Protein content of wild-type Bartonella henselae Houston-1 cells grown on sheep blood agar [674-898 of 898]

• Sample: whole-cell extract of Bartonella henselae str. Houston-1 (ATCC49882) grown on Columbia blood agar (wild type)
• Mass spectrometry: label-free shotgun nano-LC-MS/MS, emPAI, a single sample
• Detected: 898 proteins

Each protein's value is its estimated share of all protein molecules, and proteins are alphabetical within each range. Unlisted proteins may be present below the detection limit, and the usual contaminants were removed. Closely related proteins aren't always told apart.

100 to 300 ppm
gene name	accession	description
acpS	Q6G461	Holo-[acyl-carrier-protein] synthase
argJ	Q6G5T6	Arginine biosynthesis bifunctional protein ArgJ
aroK	Q6G1N9	Shikimate kinase
badA1	A0A0H3LVF3	Surface protein/Bartonella adhesin
BH00070	A0A0H3LWY5	Endonuclease/exonuclease/phosphatase domain-containing protein
BH00170	A0A0R4J6U3	ABC transporter/ATP-binding protein
BH00450	A0A0H3LVM7	expressed protein
BH01350	A0A0H3M1Y2	Uncharacterized protein
BH02970	A0A0H3LVP5	Hypothetical prophage protein
BH03270	A0A0H3M2B9	Hypothetical prophage protein
BH03950	A0A0H3M2M4	AsmA domain-containing protein
BH04060	A0A0H3LVX5	RCK C-terminal domain-containing protein
BH04460	A0A0H3M534	Sensor diguanylate cyclase/phosphodiesterase
BH06350	A0A0H3LWY6	ABC transporter, permease protein
BH06540	A0A0H3M339	Hemolysin activator protein hec
BH06660	A0A0H3LWE6	Hemolysin activator protein hec
BH07290	A0A0R4J8I7	Lysophospholipase L2
BH07420	A0A0H3M5J8	lipid A biosynthesis lauroyl acyltransferase
BH09540	A0A0H3M5W9	Hda lid domain-containing protein
BH09950	A0A0H3M3L2	Uncharacterized protein
BH10240	A0A0R4J7H8	ATPase, AAA family
BH10860	A0A0H3LXQ5	CBS domain-containing protein
BH11560	A0A0H3LZ42	Na/Pi cotransporter family protein
BH11890	A0A0R4J7C1	PRC-barrel domain-containing protein
BH11970	A0A0H3M6C4	Glutamine amidotransferase domain-containing protein
BH12510	A0A0R4J6T1	N-acetylmuramoyl-L-alanine amidase
BH12690	A0A0R4J7P3	transcriptional regulator
BH12980	A0A0R4J8N7	Uncharacterized protein
BH13920	A0A0H3LZJ4	Uncharacterized protein
BH14350	A0A0R4J834	Hypothetical signal peptide protein
BH14480	A0A0H3M6S6	HTH cro/C1-type domain-containing protein
BH14810	Q6G5P2	Probable transcriptional regulatory protein BH14810
BH14920	A0A0H3LYH9	Regulator of CtrA degradation
BH14950	A0A0H3LZS2	CD-NTase-associated protein 12/Pycsar effector protein TIR domain-containing protein
BH15220	A0A0H3LZT8	ATP-dependent helicase
BH16160	A0A0H3M4U1	TIGR02302 family protein
BH16220	A0A0H3M4U4	DNA polymerase III subunit delta
BH16230	A0A0H3M005	ABC transporter, ATP-binding protein
BH16270	A0A0H3LY93	NADPH-dependent FMN reductase-like domain-containing protein
BH16310	A0A0H3LYR7	CobW C-terminal domain-containing protein
BH16580	A0A0H3LYB9	ATP-binding protein
coaE	Q6G5A8	Dephospho-CoA kinase
dnaC	A0A0H3LXB0	DNA polymerase III, delta prime subunit
dnaE	A0A0H3M5Y8	DNA-directed DNA polymerase
dxs	Q6G4D1	1-deoxy-D-xylulose-5-phosphate synthase
engB	Q6G2G5	Probable GTP-binding protein EngB
filA	A0A0H3M4F3	filament-A percursor
folC	A0A0H3LX02	folylpolyglutamate synthase
glnA1	A0A0R4J6R5	Glutamine synthetase
glpD	A0A0H3LX88	glycerol-3-phosphate dehydrogenase
gmk	Q6G439	Guanylate kinase
gpsA	Q6G518	Glycerol-3-phosphate dehydrogenase [NAD(P)+]
hbpD	A0A0H3M554	Hemin binding protein D
hflX	A0A0R4J8Y6	GTPase HflX
htpX	Q6G5S9	Protease HtpX homolog
ispG	Q6G1X4	4-hydroxy-3-methylbut-2-en-1-yl diphosphate synthase (flavodoxin)
kdsB	Q6G4U6	3-deoxy-manno-octulosonate cytidylyltransferase
livH	A0A0H3M5P7	branched chain amino acid ABC transporter, permease protein
livM	A0A0H3LYD8	high-affinity branched-chain amino acid transporter, permease protein
lptD	A0A0H3LWU1	LPS-assembly protein LptD
lpxC	A0A0H3LZ15	UDP-3-O-acyl-N-acetylglucosamine deacetylase
mfd	A0A0H3LWT1	Transcription-repair-coupling factor
mnmE	Q6G1K8	tRNA modification GTPase MnmE
msbA	A0A0H3M1U7	ABC transporter, ATP-binding protein
murB	Q6G2Q7	UDP-N-acetylenolpyruvoylglucosamine reductase
mutS	Q6G542	DNA mismatch repair protein MutS
nadD	A0A0H3M1Z3	Probable nicotinate-nucleotide adenylyltransferase
ntrY	A0A0R4J6T6	nitrogen regulation protein
nuoH	Q6G395	NADH-quinone oxidoreductase subunit H
parA1	A0A0H3LXM9	ParA protein
pcm1	A0A0R4J7D4	protein-L-isoaspartate(D-aspartate) O-methyltransferase
perM	A0A0H3LXI6	Permease protein
prfB	A0A0H3LXC9	Peptide chain release factor 2
pstA	A0A0R4J697	Phosphate transport system permease protein PstA
radC	A0A0H3LXA6	DNA repair protein RadC
recG	A0A0H3LXK6	ATP-dependent DNA helicase RecG
rlmJ	A0A0R4J9J2	Ribosomal RNA large subunit methyltransferase J
rnd	Q6G329	Ribonuclease D
rnhA	Q6G4C3	Ribonuclease H
rnhB	Q6G4E3	Ribonuclease HII
rpoH2	A0A0R4J8Z6	RNA polymerase sigma factor RpoH
rpsI	Q6G3I7	Small ribosomal subunit protein uS9
rsmI	A0A0R4J7G5	ribosomal RNA small subunit methyltransferase I
sfsA	Q6G3D7	Sugar fermentation stimulation protein homolog
trmD	Q6G1R9	tRNA (guanine-N(1)-)-methyltransferase
trmJ	A0A0R4J6F4	tRNA (cytidine/uridine-2'-O-)-methyltransferase TrmJ
trxB	A0A0R4J8S5	thioredoxin reductase
tsaD	Q6G1R3	tRNA N6-adenosine threonylcarbamoyltransferase
ttcA	Q6G5E1	tRNA-cytidine(32) 2-sulfurtransferase
ubiC	Q6G5M1	Probable chorismate pyruvate-lyase
ugpE	A0A0R4J7X6	sn-glycerol-3-phosphate transport system permease protein ugpE
uvrD	A0A0H3LX71	DNA helicase
vapA3	A0A0R4J994	Virulence-associated protein A
xseA	Q6G2I3	Exodeoxyribonuclease 7 large subunit

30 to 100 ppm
symbol	accession	description
addA	A0A0H3M492	ATP-dependent nuclease subunit A
aroE	Q6G5A9	Shikimate dehydrogenase (NADP(+))
batS	A0A0H3LVQ2	two-component sensor histidine kinase
BH00110	A0A0H3LV82	TRNA/rRNA methyltransferase
BH00280	A0A0H3LVK1	PD-(D/E)XK endonuclease-like domain-containing protein
BH00730	A0A0H3LVR4	AMP nucleosidase
BH00770	A0A0H3LVB7	DNA recombination protein RmuC homolog
BH01780	A0A0H3LX89	Sigma 54 activator homolog
BH02030	A0A0R4J8N6	NlpC/P60 domain-containing protein
BH02120	A0A0H3LVJ4	transport transmembrane protein
BH02160	A0A0H3M243	YlxR domain-containing protein
BH02380	A0A0H3LVK8	Peptide ABC transporter, permease protein
BH02610	A0A0H3LW78	Pseudouridine synthase
BH03900	A0A0H3LXN2	Oxidoreductase
BH03980	A0A0H3LWH8	Sodium/dicarboxylate symporter
BH04250	A0A0R4J9J4	Oxidoreductase
BH04850	A0A0H3LXU3	DNA polymerase, bacteriophage type
BH05020	A0A0R4J6B9	Type-5 uracil-DNA glycosylase
BH05060	A0A0H3M2X7	DUF2062 domain-containing protein
BH05450	A0A0H3M300	Uncharacterized protein
BH05650	A0A0R4J8M6	outer membrane protein
BH06440	A0A0H3LWD7	phospho-2-dehydro-3-deoxyheptonate aldolase
BH07610	A0A0R4J915	DUF177 domain-containing protein
BH08220	Q6G3F1	Putative pre-16S rRNA nuclease
BH08500	A0A0R4J7J5	Metallo-beta-lactamase domain-containing protein
BH09360	A0A0H3LXH7	Hypothetical genomic island protein
BH09970	Q6G317	Deoxyguanosinetriphosphate triphosphohydrolase-like protein
BH10170	A0A0R4J9E4	Uncharacterized protein
BH10180	A0A0R4J982	ATPase
BH10810	A0A0H3LXQ0	Mechanosensitive ion channel family protein
BH10910	A0A0H3LYY8	UvrD-like helicase C-terminal domain-containing protein
BH11770	A0A0R4J995	Uncharacterized protein
BH11810	A0A0H3M3U7	ATP synthase beta subunit/transription termination factor rho
BH11820	A0A0H3LZ70	Laccase domain protein
BH11840	A0A0H3LXX7	Helicase HerA central domain-containing protein
BH12080	A0A0H3M3V9	Uncharacterized protein
BH12160	A0A0H3M3Y2	ABC transporter, permease protein
BH12930	A0A0R4J6D5	ABC transporter, permease protein
BH13010	A0A0H3LXM1	probable surface protein
BH13090	A0A0H3M6J2	Calcineurin-like phosphoesterase domain-containing protein
BH13120	A0A0R4J7L7	Autotransporter domain-containing protein
BH13810	A0A0H3LZI5	M23ase beta-sheet core domain-containing protein
BH13880	A0A0H3LYB2	Fimbrial subunit PilA
BH14400	A0A0R4J9J3	5-formyltetrahydrofolate cyclo-ligase
BH14410	A0A0R4J8A4	Metallophosphoesterase
BH14450	A0A0H3LXW9	Phage related protein
BH15170	A0A0H3LZT4	ABC transporter, ATP-binding protein
BH15380	A0A0H3LY31	LPS-assembly lipoprotein
BH15440	A0A0R4J6I5	DUF218 domain-containing protein
BH15450	A0A0H3LY37	Helicase ATP-binding domain-containing protein
BH15980	A0A0R4J967	Heparinase II/III-like C-terminal domain-containing protein
BH16010	A0A0H3M731	DUF1674 domain-containing protein
BH16070	A0A0H3M734	Uncharacterized protein
BH16150	A0A0H3LY82	Methyltransferase type 11 domain-containing protein
clpA	A0A0H3LWC8	endopeptidase Clp ATP-binding chain A
comM	A0A0H3M4A1	competence protein ComM
cysS	Q6G5G9	Cysteine--tRNA ligase
dprA	A0A0H3LYD3	DNA processing chain A
eda	A0A0R4J6I3	2-keto-3-deoxy-6-phosphogluconate aldolase
era	A0A0R4J6U9	GTPase Era
feuQ	A0A0H3LXT4	sensor histidine kinase
fruB	A0A0H3M4E2	Multiphosphoryl transfer protein (MTP)
ftsA	Q83XW6	cell division protein FtsA
fur2	A0A0R4J9A0	Ferric uptake regulation protein
gloB	Q6G1L3	Hydroxyacylglutathione hydrolase
gltJ	A0A0H3LYX2	amino acid permease
hmuV	Q6G475	Hemin import ATP-binding protein HmuV
hpbC	A0A0R4J8A6	hemin binding protein C
ispE	Q6G4E4	4-diphosphocytidyl-2-C-methyl-D-erythritol kinase
ispH	Q6G4C5	4-hydroxy-3-methylbut-2-enyl diphosphate reductase
kgtP1	A0A0H3M635	alpha-ketoglutarate permease
lipA	Q6G401	Lipoyl synthase
lnt	A0A0H3LVJ8	apolipoprotein N-acyltransferase
lolC	A0A0H3LYH2	Lipoprotein releasing system transmembrane protein lolc
lolD	Q6G3A6	Lipoprotein-releasing system ATP-binding protein LolD
lpxK	Q6G4R6	Tetraacyldisaccharide 4'-kinase
mazG	A0A0R4J8K1	mazG protein
mccB	A0A0H3M3Z3	MccB protein
miaA	Q6G2T3	tRNA dimethylallyltransferase
miaB	Q6G4V6	tRNA-2-methylthio-N(6)-dimethylallyladenosine synthase
mltG	A0A0R4J840	Endolytic murein transglycosylase
mnmG	Q6G1K9	tRNA uridine 5-carboxymethylaminomethyl modification enzyme MnmG
murG	Q6G2Q5	UDP-N-acetylglucosamine--N-acetylmuramyl-(pentapeptide) pyrophosphoryl-undecaprenol N-acetylglucosamine transferase
murI	Q6G3D5	Glutamate racemase
mutY	A0A0H3M2U1	A/G-specific adenine glycosylase
nuoM	A0A0H3M3G0	NADH dehydrogenase I, M subunit
nuoN	A0A0H3LWT8	NADH-quinone oxidoreductase subunit N
ompR	A0A0H3M3U3	transcriptional regulator OmpR
pcnB	A0A0H3LXY2	poly(A) polymerase
pgi	Q8L1Z9	Glucose-6-phosphate isomerase
pncA	A0A0H3LX92	Pyrazinamidase /nicotinamidase pncA
ppk	Q6G327	Polyphosphate kinase
ppx	A0A0H3LVF8	Exopolyphosphatase
priA	A0A0H3LYK8	primosomal protein N'
recF	A0A0H3M1X6	DNA replication and repair protein RecF
recN	A0A0H3LX77	DNA repair protein RecN
ribD	A0A0R4J8X6	riboflavin biosynthesis protein RibD
rluD	A0A0R4J9F2	Pseudouridine synthase
rpe	A0A0R4J7R8	ribulose-phosphate 3-epimerase
rsmA	Q6G438	Ribosomal RNA small subunit methyltransferase A
rsmC	A0A0H3LW47	ribosomal RNA small subunit methyltransferase C
spoT	A0A0H3LW63	GTP pyrophosphokinase
ssb3	A0A0G2Q8L7	single-stranded DNA-binding protein
sun2	A0A0H3LZY5	Sun protein (Fmu protein)
tadA	A0A0H3M4L4	tRNA-specific adenosine deaminase
tgt	A0A0R4J8M4	Queuine tRNA-ribosyltransferase
thiD1	A0A0H3M558	phosphomethylpyrimidine kinase
thiO	A0A0H3M2W9	thiamine biosynthesis oxidoreductase
tilS	Q6G5P5	tRNA(Ile)-lysidine synthase
trmL	A0A0H3M6B7	tRNA (cytidine(34)-2'-O)-methyltransferase
ubiA	A0A0R4J7R5	4-hydroxybenzoate octaprenyltransferase
ubiE	Q6G577	Ubiquinone/menaquinone biosynthesis C-methyltransferase UbiE
vacB	A0A0H3LWN5	ribonuclease R
xerC	A0A0H3M721	Tyrosine recombinase XerC
yfeB	A0A0H3M1V7	iron transport protein YfeB

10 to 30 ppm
symbol	accession	description
BH00460	A0A0H3LVA4	Translocation and assembly module TamB C-terminal domain-containing protein
BH00920	A0A0H3LVC5	cyclic beta 1-2 glucan synthetase
BH01790	A0A0H3M4G6	phopholipase D-family protein
BH03800	A0A0R4J794	Transmembrane protein
BH04830	A0A0H3LW46	two-component sensor histidine kinase
BH05500	A0A0H3M305	Autotransporter domain-containing protein
BH10840	A0A0H3LYY2	potassium-efflux system protein
BH13140	A0A0H3LXM5	probable surface protein
BH13820	A0A0H3M6M7	histidine kinase
BH14060	A0A0H3LXU1	Phage portal protein
cobT2	A0A0H3LZY1	cobalamin biosynthesis protein cobT
edd	A0A0R4J8Y2	phosphogluconate dehydratase
fhaB1	A0A0H3LY28	filamentous hemagglutinin
ftsK	A0A0H3LY42	cell division protein FtsK
trwK	Q6G1T5	TrwK protein
uvrC	Q6G424	UvrABC system protein C